Title: Gallus gallus SUFU – Suppressor of fused homolog

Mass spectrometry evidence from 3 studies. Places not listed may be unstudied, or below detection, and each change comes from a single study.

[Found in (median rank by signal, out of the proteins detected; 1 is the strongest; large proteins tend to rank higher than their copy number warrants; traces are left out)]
brain: no. 1700 of 6300 (1 study)
midbrain: no. 3200 of 5800 (1 study)
chondrogenic micromass culture: no. 4100 of 5900 (1 study)

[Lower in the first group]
day 6 vs day 1 of chondrogenic culture, in chondrogenic micromass cultures from chicken embryonic limb bud chondroprogenitor cells: 1.6x (n=3)